Glycine max Uncharacterized protein (GLYMA_12G182800)

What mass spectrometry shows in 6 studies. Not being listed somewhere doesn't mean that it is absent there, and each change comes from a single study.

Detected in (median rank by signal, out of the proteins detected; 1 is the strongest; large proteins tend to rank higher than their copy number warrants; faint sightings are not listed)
seed: #120 of 3500 (1 study)
root: #200 of 5500 (1 study)
alternative protein food: #280 of 4300 (1 study)
radicle: #270 of 3100 (1 study)
leaf: #720 of 4500 (2 studies, 660 to 790)

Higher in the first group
flooding (2 days) vs non-flooded, in mutant line — roots including hypocotyl of 4-day-old soybean seedlings, flooding-tolerant mutant line — 1.6-fold (n=3)